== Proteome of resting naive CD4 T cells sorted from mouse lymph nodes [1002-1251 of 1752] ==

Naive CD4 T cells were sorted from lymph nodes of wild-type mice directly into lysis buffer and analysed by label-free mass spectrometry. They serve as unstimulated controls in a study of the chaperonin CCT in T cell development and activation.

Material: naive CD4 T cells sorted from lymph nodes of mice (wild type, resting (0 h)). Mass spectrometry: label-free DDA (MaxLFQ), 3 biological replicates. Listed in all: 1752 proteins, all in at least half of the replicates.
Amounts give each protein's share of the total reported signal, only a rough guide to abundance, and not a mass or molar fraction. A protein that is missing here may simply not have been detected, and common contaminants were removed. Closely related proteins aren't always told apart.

symbol	protein_id	protein_name	amount (ppm)	seen_in
Prps1	Q9D7G0	Ribose-phosphate pyrophosphokinase 1	33	3/3
Tcf7	Q00417	Transcription factor 7	33	3/3
Cybc1	Q3TYS2	Cytochrome b-245 chaperone 1	33	3/3
Cope	O89079	Coatomer subunit epsilon	33	3/3
Polr2h	Q923G2	DNA-directed RNA polymerases I, II, and III subunit RPABC3	33	3/3
Gimap8	Q75N62	GTPase IMAP family member 8	33	3/3
Nolc1	E9Q5C9	Nucleolar and coiled-body phosphoprotein 1	33	3/3
Rasgrp2	Q9QUG9	RAS guanyl-releasing protein 2	33	3/3
Mthfd2	P18155	Bifunctional methylenetetrahydrofolate dehydrogenase/cyclohydrolase, mitochondrial	33	3/3
Gls	D3Z7P3	Glutaminase kidney isoform, mitochondrial	33	3/3
Parp3	Q3ULW8	Protein mono-ADP-ribosyltransferase PARP3	33	3/3
Gnai3	Q9DC51	Guanine nucleotide-binding protein G(i) subunit alpha-3	33	3/3
Ddx19a	Q61655	ATP-dependent RNA helicase DDX19A	33	3/3
Cops6	O88545	COP9 signalosome complex subunit 6	32	3/3
Cd3e	P22646	T-cell surface glycoprotein CD3 epsilon chain	32	3/3
Srrm1	Q52KI8	Serine/arginine repetitive matrix protein 1	32	3/3
Gmfb	Q9CQI3	Glia maturation factor beta	32	3/3
Eif4a2	P10630	Eukaryotic initiation factor 4A-II	32	3/3
Strn	O55106	Striatin	32	3/3
Fam107b	Q3TGF2	Protein FAM107B	32	3/3
Gmps	Q3THK7	GMP synthase [glutamine-hydrolyzing]	32	3/3
Cops2	P61202	COP9 signalosome complex subunit 2	32	3/3
Ythdf3	Q8BYK6	YTH domain-containing family protein 3	32	3/3
Copz1	P61924	Coatomer subunit zeta-1	32	3/3
Ube2m	P61082	NEDD8-conjugating enzyme Ubc12	32	3/3
Polr2a	P08775	DNA-directed RNA polymerase II subunit RPB1	32	3/3
Acp1	Q9D358	Low molecular weight phosphotyrosine protein phosphatase	31	3/3
Drg1	P32233	Developmentally-regulated GTP-binding protein 1	31	3/3
Tsr1	Q5SWD9	Pre-rRNA-processing protein TSR1 homolog	31	3/3
Septin2	P42208	Septin-2	31	3/3
Snrpe	P62305	Small nuclear ribonucleoprotein E	31	3/3
Arhgap4	Q3TE27	Rho GTPase activating protein 4	31	3/3
Armc10	Q9D0L7	Armadillo repeat-containing protein 10	31	3/3
Gpx4	O70325	Phospholipid hydroperoxide glutathione peroxidase GPX4	31	3/3
Arhgap25	Q8BYW1	Rho GTPase-activating protein 25	31	3/3
Pdia6	Q3TML0	Protein disulfide-isomerase A6	31	3/3
G3bp1	P97855	Ras GTPase-activating protein-binding protein 1	31	3/3
Stag2/Stag1	O35638	Cohesin subunit SA-2	31	3/3
Rps29	P62274	Small ribosomal subunit protein uS14	31	2/3
Acot2	Q9QYR9	Acyl-coenzyme A thioesterase 2, mitochondrial	31	3/3
Pnp	P23492	Purine nucleoside phosphorylase	31	3/3
Cisd2	Q9CQB5	CDGSH iron-sulfur domain-containing protein 2	31	3/3
Pfkl	P12382	ATP-dependent 6-phosphofructokinase, liver type	30	3/3
Cnp	P16330	2',3'-cyclic-nucleotide 3'-phosphodiesterase	30	3/3
Ndufa9	Q9DC69	NADH dehydrogenase [ubiquinone] 1 alpha subcomplex subunit 9, mitochondrial	30	3/3
Aldh18a1	Q9Z110	Delta-1-pyrroline-5-carboxylate synthase	30	3/3
Calu	O35887	Calumenin	30	3/3
Banf1	O54962	Barrier-to-autointegration factor	30	3/3
Sec13	Q9D1M0	Protein SEC13 homolog	30	3/3
Eif4b	Q8BGD9	Eukaryotic translation initiation factor 4B	30	3/3
Irgm1	Q60766	Immunity-related GTPase family M protein 1	29	3/3
Timm50	Q9D880	Mitochondrial import inner membrane translocase subunit TIM50	29	3/3
Rap1gds1	E9Q912	Rap1 GTPase-GDP dissociation stimulator 1	29	3/3
Tnfaip8l2	Q9D8Y7	Tumor necrosis factor alpha-induced protein 8-like protein 2	29	3/3
Ndufa8	Q9DCJ5	NADH dehydrogenase [ubiquinone] 1 alpha subcomplex subunit 8	29	3/3
Inpp5d	Q9ES52	Phosphatidylinositol 3,4,5-trisphosphate 5-phosphatase 1	29	3/3
Atp6v1a	P50516	V-type proton ATPase catalytic subunit A	29	3/3
Faah	O08914	Fatty-acid amide hydrolase 1	29	3/3
Atp5f1d	Q9D3D9	ATP synthase F(1) complex subunit delta, mitochondrial	29	3/3
Aldh2	P47738	Aldehyde dehydrogenase, mitochondrial	29	3/3
Copg1	Q9QZE5	Coatomer subunit gamma-1	29	3/3
Gtpbp1	O08582	GTP-binding protein 1	28	3/3
Map4k1	P70218	Mitogen-activated protein kinase kinase kinase kinase 1	28	3/3
Sting1	Q3TBT3	Stimulator of interferon genes protein	28	3/3
Ctsb	P10605	Cathepsin B	28	3/3
Mtch2	Q791V5	Mitochondrial carrier homolog 2	28	3/3
Phf5a	P83870	PHD finger-like domain-containing protein 5A	28	3/3
Hspa1a/Hspa1b	Q61696	Heat shock 70 kDa protein 1A	28	3/3
Manf	Q9CXI5	Mesencephalic astrocyte-derived neurotrophic factor	28	3/3
Eif4e	P63073	Eukaryotic translation initiation factor 4E	27	3/3
Srp72	E9Q740	Signal recognition particle subunit SRP72	27	3/3
Hnrnph2	P70333	Heterogeneous nuclear ribonucleoprotein H2	27	3/3
Prpsap2	Q8R574	Phosphoribosyl pyrophosphate synthase-associated protein 2	27	3/3
Ttll12	Q3UDE2	Tubulin--tyrosine ligase-like protein 12	27	3/3
Snx12	O70493	Sorting nexin-12	27	3/3
Sf3b6	P59708	Splicing factor 3B subunit 6	26	3/3
Erp44	Q9D1Q6	Endoplasmic reticulum resident protein 44	26	3/3
Btf3	Q64152	Transcription factor BTF3	26	3/3
Pdcd6	P12815	Programmed cell death protein 6	26	3/3
Bend5	Q8C6D4	BEN domain-containing protein 5	26	3/3
Etfdh	Q921G7	Electron transfer flavoprotein-ubiquinone oxidoreductase, mitochondrial	26	3/3
Nucb1	Q02819	Nucleobindin-1	26	3/3
Acaa1a/Acaa1b	Q921H8	3-ketoacyl-CoA thiolase A, peroxisomal	26	3/3
Ptms	Q9D0J8	Parathymosin	26	3/3
Nudc	O35685	Nuclear migration protein nudC	26	3/3
Pdcd5	P56812	Programmed cell death protein 5	26	3/3
Cops4	O88544	COP9 signalosome complex subunit 4	26	3/3
Nup98	Q6PFD9	Nuclear pore complex protein Nup98-Nup96	26	3/3
Nudt5	Q9JKX6	ADP-sugar pyrophosphatase	25	3/3
Stam/Stam2	P70297	Signal transducing adapter molecule 1	25	3/3
Vcl	Q64727	Vinculin	25	3/3
Srsf10	Q9R0U0	Serine/arginine-rich splicing factor 10	25	3/3
Nfkb1	P25799	Nuclear factor NF-kappa-B p105 subunit	25	3/3
Trap1	Q9CQN1	Heat shock protein 75 kDa, mitochondrial	25	3/3
Bzw2	Q91VK1	eIF5-mimic protein 1	25	3/3
Cdc40	Q9DC48	Pre-mRNA-processing factor 17	25	3/3
B4galnt1	Q09200	Beta-1,4 N-acetylgalactosaminyltransferase 1	25	3/3
Rnmt	Q9D0L8	mRNA cap guanine-N(7) methyltransferase	25	3/3
Nup205	A0A0J9YUD5	Nucleoporin 205	25	3/3
Prkd2	Q8BZ03	Serine/threonine-protein kinase D2	25	3/3
Oxsr1	Q6P9R2	Serine/threonine-protein kinase OSR1	25	3/3
Scp2	P32020	Sterol carrier protein 2	25	3/3
Creb1/Crem	Q01147	Cyclic AMP-responsive element-binding protein 1	25	3/3
Caprin1	Q60865	Caprin-1	25	3/3
Lrrc47	Q505F5	Leucine-rich repeat-containing protein 47	25	3/3
Rab1b	Q9D1G1	Ras-related protein Rab-1B	25	3/3
Capn2	O08529	Calpain-2 catalytic subunit	25	3/3
Eif3m	Q99JX4	Eukaryotic translation initiation factor 3 subunit M	25	3/3
Csnk2b	P67871	Casein kinase II subunit beta	24	3/3
Thop1	Q8C1A5	Thimet oligopeptidase	24	3/3
Stk38	Q91VJ4	Serine/threonine-protein kinase 38	24	3/3
Bud31	Q6PGH1	Protein BUD31 homolog	24	3/3
Nop2	Q922K7	28S rRNA (cytosine-C(5))-methyltransferase	24	3/3
Stt3a	P46978	Dolichyl-diphosphooligosaccharide--protein glycosyltransferase subunit STT3A	24	3/3
Prpf31	Q8CCF0	U4/U6 small nuclear ribonucleoprotein Prp31	24	3/3
Ifit1	Q64282	Antiviral innate immune response effector IFIT1	24	3/3
H2-M3	Q31093	Histocompatibility 2, M region locus 3	24	2/3
Prpf4	Q9DAW6	U4/U6 small nuclear ribonucleoprotein Prp4	24	3/3
Prpf38a	Q4FK66	Pre-mRNA-splicing factor 38A	24	3/3
Ripor2	Q80U16	Rho family-interacting cell polarization regulator 2	24	3/3
Grhpr	Q91Z53	Glyoxylate reductase/hydroxypyruvate reductase	24	3/3
Lef1	P27782	Lymphoid enhancer-binding factor 1	24	3/3
Tmx3	Q8BXZ1	Protein disulfide-isomerase TMX3	24	3/3
Serpinb5	P70124	Serpin B5	23	3/3
Acss2	Q9QXG4	Acetyl-coenzyme A synthetase, cytoplasmic	23	3/3
Bacc1	Q9DCT6	BPTF-associated chromatin complex component 1	23	3/3
Trnt1	Q8K1J6	CCA tRNA nucleotidyltransferase 1, mitochondrial	23	3/3
Srpk1/Srpk3	O70551	SRSF protein kinase 1	23	3/3
Srp68	Q8BMA6	Signal recognition particle subunit SRP68	23	3/3
Pspc1	Q8R326	Paraspeckle component 1	23	3/3
Lonp1	Q8CGK3	Lon protease homolog, mitochondrial	23	3/3
Mri1	Q9CQT1	Methylthioribose-1-phosphate isomerase	23	3/3
Fat3	Q8BNA6	Protocadherin Fat 3	23	3/3
Ifi203	O35368	Interferon-activable protein 203	23	3/3
Ppp1r7	Q3UM45	Protein phosphatase 1 regulatory subunit 7	23	3/3
Vbp1	P61759	Prefoldin subunit 3	23	3/3
Rab21	P35282	Ras-related protein Rab-21	23	3/3
Reep5	Q60870	Receptor expression-enhancing protein 5	23	3/3
Ppp1r12a	Q9DBR7	Protein phosphatase 1 regulatory subunit 12A	23	3/3
Cggbp1	Q8BHG9	CGG triplet repeat-binding protein 1	23	3/3
Son	Q9QX47	Protein SON	23	3/3
Ykt6	Q9CQW1	Synaptobrevin homolog YKT6	23	3/3
Msh2	P43247	DNA mismatch repair protein Msh2	23	3/3
Rpl21	O09167	Large ribosomal subunit protein eL21	23	3/3
Fyb1	O35601	FYN-binding protein 1	23	3/3
Apbb1ip	Q8R5A3	Amyloid beta A4 precursor protein-binding family B member 1-interacting protein	23	3/3
Akr1a1	Q9JII6	Aldo-keto reductase family 1 member A1	23	3/3
Dnmt1	P13864	DNA (cytosine-5)-methyltransferase 1	22	3/3
Sh3gl1	Q62419	Endophilin-A2	22	3/3
Vrk3	Q8K3G5	Serine/threonine-protein kinase VRK3	22	3/3
Eif4g2	Q62448	Eukaryotic translation initiation factor 4 gamma 2	22	3/3
Abcf1	Q6P542	ATP-binding cassette sub-family F member 1	22	3/3
Trac	P01849	T-cell receptor alpha chain constant	22	3/3
Cops3	O88543	COP9 signalosome complex subunit 3	22	3/3
Tfam	P40630	Transcription factor A, mitochondrial	22	2/3
Ap1m1	P35585	AP-1 complex subunit mu-1	22	3/3
Arrb2	Q91YI4	Beta-arrestin-2	22	3/3
Clip1	Q922J3	CAP-Gly domain-containing linker protein 1	22	3/3
Grk6	O70293	G protein-coupled receptor kinase 6	22	3/3
Impdh1	P50096	Inosine-5'-monophosphate dehydrogenase 1	22	3/3
Mogs	Q80UM7	Mannosyl-oligosaccharide glucosidase	22	3/3
Spr	Q64105	Sepiapterin reductase	22	3/3
Stim1	P70302	Stromal interaction molecule 1	22	3/3
Ctps2	P70303	CTP synthase 2	21	3/3
Pmm2	Q9Z2M7	Phosphomannomutase 2	21	3/3
Grpel1	Q99LP6	GrpE protein homolog 1, mitochondrial	21	3/3
Hdhd5	Q91WM2	Haloacid dehalogenase-like hydrolase domain-containing 5	21	3/3
Erp29	P57759	Endoplasmic reticulum resident protein 29	21	3/3
Naa15	Q80UM3	N-alpha-acetyltransferase 15, NatA auxiliary subunit	21	3/3
Polr2b	Q8CFI7	DNA-directed RNA polymerase II subunit RPB2	21	3/3
Anxa8	O35640	Annexin A8	21	3/3
Myh4	Q5SX39	Myosin-4	21	2/3
Wdr12	Q9JJA4	Ribosome biogenesis protein WDR12	21	3/3
Nampt	Q99KQ4	Nicotinamide phosphoribosyltransferase	21	3/3
Arid1b	E9Q4N7	AT-rich interactive domain-containing protein 1B	21	2/3
Tmed2	Q9R0Q3	Transmembrane emp24 domain-containing protein 2	21	3/3
Sart1	Q9Z315	U4/U6.U5 tri-snRNP-associated protein 1	21	3/3
Selenoh	Q3UQA7	Selenoprotein H	21	3/3
Pym1	Q8CHP5	Partner of Y14 and mago	21	2/3
Mcm3	P25206	DNA replication licensing factor MCM3	21	3/3
Dnajc7	Q9QYI3	DnaJ homolog subfamily C member 7	21	3/3
Adpgk	Q8VDL4	ADP-dependent glucokinase	20	3/3
Tsnax	Q9QZE7	Translin-associated protein X	20	3/3
Cox6b1	P56391	Cytochrome c oxidase subunit 6B1	20	3/3
Csnk2a1	Q60737	Casein kinase II subunit alpha	20	3/3
Atp1b3	P97370	Sodium/potassium-transporting ATPase subunit beta-3	20	3/3
Rpl7l1	Q9D8M4	Large ribosomal subunit protein uL30-like 1	20	3/3
Ranbp3	Q9CT10	Ran-binding protein 3	20	3/3
Dnpep	Q9Z2W0	Aspartyl aminopeptidase	20	3/3
Ttc38	A3KMP2	Tetratricopeptide repeat protein 38	20	3/3
Mbd2	Q9Z2E1	Methyl-CpG-binding domain protein 2	20	3/3
Idh1	O88844	Isocitrate dehydrogenase [NADP] cytoplasmic	20	3/3
Surf4	Q64310	Surfeit locus protein 4	20	3/3
Pacs1	Q8K212	Phosphofurin acidic cluster sorting protein 1	19	3/3
Iars1	Q8BU30	Isoleucine--tRNA ligase, cytoplasmic	19	3/3
Jpt1	P97825	Jupiter microtubule associated homolog 1	19	3/3
Ddx42	Q810A7	ATP-dependent RNA helicase DDX42	19	3/3
Cnot1	Q6ZQ08	CCR4-NOT transcription complex subunit 1	19	3/3
Hsd17b12	O70503	Very-long-chain 3-oxoacyl-CoA reductase	19	3/3
Rnf213	E9Q555	E3 ubiquitin-protein ligase RNF213	19	3/3
Xpnpep1	Q6P1B1	Xaa-Pro aminopeptidase 1	19	3/3
Get3	O54984	ATPase GET3	19	3/3
Pik3r1	P26450	Phosphatidylinositol 3-kinase regulatory subunit alpha	19	3/3
Psme3	P61290	Proteasome activator complex subunit 3	19	3/3
Hmgn5	Q9JL35	High mobility group nucleosome-binding domain-containing protein 5	19	3/3
Wbp11	Q923D5	WW domain-binding protein 11	19	3/3
Rras2	P62071	Ras-related protein R-Ras2	19	3/3
Mat2b	Q99LB6	Methionine adenosyltransferase 2 subunit beta	19	3/3
Cd3g	P11942	T-cell surface glycoprotein CD3 gamma chain	19	3/3
Flnb	Q80X90	Filamin-B	19	3/3
Def6	Q8C2K1	Differentially expressed in FDCP 6	19	3/3
Tbc1d15	Q9CXF4	TBC1 domain family member 15	19	3/3
Idh3g	P70404	Isocitrate dehydrogenase [NAD] subunit gamma 1, mitochondrial	19	3/3
Sdr9c7	Q8K3P0	Short-chain dehydrogenase/reductase family 9C member 7	18	3/3
Mtco2	P00405	Cytochrome c oxidase subunit 2	18	3/3
Ppp2r5a	Q6PD03	Serine/threonine-protein phosphatase 2A 56 kDa regulatory subunit alpha isoform	18	3/3
Ctss	O70370	Cathepsin S	18	3/3
Acap1	Q8K2H4	Arf-GAP with coiled-coil, ANK repeat and PH domain-containing protein 1	18	3/3
Ddi2	A2ADY9	Protein DDI1 homolog 2	18	3/3
Gcn1	E9PVA8	Stalled ribosome sensor GCN1	18	3/3
Rcn2	Q8BP92	Reticulocalbin-2	18	3/3
Tomm40	Q9QYA2	Mitochondrial import receptor subunit TOM40 homolog	18	3/3
Ccar1	Q8CH18	Cell division cycle and apoptosis regulator protein 1	18	3/3
Rela	Q04207	Transcription factor p65	18	3/3
Ddx18	Q8K363	ATP-dependent RNA helicase DDX18	18	2/3
Cbx5	Q61686	Chromobox protein homolog 5	18	3/3
Tpd52l2	Q9CYZ2	Tumor protein D54	18	3/3
Aip	O08915	AH receptor-interacting protein	18	3/3
Arhgef6	Q8K4I3	Rho guanine nucleotide exchange factor 6	18	3/3
Exosc6	Q8BTW3	Exosome complex component MTR3	18	3/3
Sec31a	Q3UPL0	Protein transport protein Sec31A	18	3/3
Pdap1	Q3UHX2	28 kDa heat- and acid-stable phosphoprotein	18	3/3
Stmn1	P54227	Stathmin	18	3/3
Tial1	P70318	Nucleolysin TIAR	18	3/3
Xrcc6	P23475	X-ray repair cross-complementing protein 6	18	3/3
Nop10	Q9CQS2	H/ACA ribonucleoprotein complex subunit 3	18	2/3
Aldh4a1	Q8CHT0	Delta-1-pyrroline-5-carboxylate dehydrogenase, mitochondrial	18	3/3
Nup160	Q9Z0W3	Nuclear pore complex protein Nup160	17	3/3
Ndufb4	Q9CQC7	NADH dehydrogenase [ubiquinone] 1 beta subcomplex subunit 4	17	2/3
Git2	E9PVA6	GIT ArfGAP 2	17	3/3
Cad	B2RQC6	Multifunctional protein CAD	17	3/3
Ndufb10	Q9DCS9	NADH dehydrogenase [ubiquinone] 1 beta subcomplex subunit 10	17	3/3
Psmd8	Q9CX56	26S proteasome non-ATPase regulatory subunit 8	17	3/3
Ap2a2/Ap2a1	P17427	AP-2 complex subunit alpha-2	17	3/3
Apmap	Q9D7N9	Adipocyte plasma membrane-associated protein	17	2/3
Gnl3	Q8CI11	Guanine nucleotide-binding protein-like 3	17	3/3
Asl	Q91YI0	Argininosuccinate lyase	17	3/3
Stk17b	Q8BG48	Serine/threonine-protein kinase 17B	17	3/3
Pccb	Q99MN9	Propionyl-CoA carboxylase beta chain, mitochondrial	17	3/3
Ik	Q9Z1M8	Protein Red	17	3/3